Proteins co-purifying with tagged Pex18 from oleate-grown Saccharomyces cerevisiae

In baker's yeast, Pex18 works with its paralogue Pex21 as a co-receptor for Pex7, the receptor that recognises matrix proteins carrying a type 2 peroxisomal targeting signal (PTS2) and brings them to the import machinery in the peroxisomal membrane. Cells expressing Pex18 fused to a TPA tag (protein A with a TEV protease cleavage site) were grown on oleic acid to induce peroxisomes. Pex18 complexes were captured from the soluble fraction of cell lysates on IgG beads and released by TEV cleavage. Isogenic cells expressing untagged Pex18, grown and processed the same way, serve as the background control.

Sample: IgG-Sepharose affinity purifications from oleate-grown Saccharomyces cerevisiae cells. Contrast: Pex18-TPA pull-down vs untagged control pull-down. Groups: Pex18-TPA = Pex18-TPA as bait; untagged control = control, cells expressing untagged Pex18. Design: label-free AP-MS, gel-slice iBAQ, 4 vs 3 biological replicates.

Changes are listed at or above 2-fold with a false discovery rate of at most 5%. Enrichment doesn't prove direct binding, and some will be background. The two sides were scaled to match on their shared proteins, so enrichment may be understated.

Of 1254 proteins tested, 16 were enriched.

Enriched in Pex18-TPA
PEX7 [1200×, 4/4 agree]
PEX18 [960×, 4/4 agree]
PEX11 [390×, 4/4 agree]
POT1 [320×, 4/4 agree]
PEX17 [190×, 4/4 agree]
STE23 [97×, 4/4 agree]
PEX10 [83×, 4/4 agree]
GPD1 [29×, 4/4 agree]
PEX15 [27×, 4/4 agree]
PEX5 [22×, 4/4 agree]
COP1 [16×, 4/4 agree]
FAA2 [14×, 4/4 agree]

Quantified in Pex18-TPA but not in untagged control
PEX8 [4/4 replicates]
YJR012C [4/4 replicates]
ANT1 [4/4 replicates]
BNA4 [4/4 replicates]

The PTS2 receptor Pex7 co-purifies most strongly with the bait, together with the PTS2 cargo thiolase Pot1 and Gpd1, a glycerol-3-phosphate dehydrogenase that carries a PTS2. Import-machinery peroxins (the docking protein Pex17, Pex10 and the peripheral Pex8), the receptor-export anchor Pex15, the proliferation factor Pex11 and the PTS1 receptor Pex5 are also enriched, consistent with capture of cargo-loaded receptor complexes engaging the peroxisome. YJR012C, enriched here, is the previously uncharacterised protein that the study names Pex39.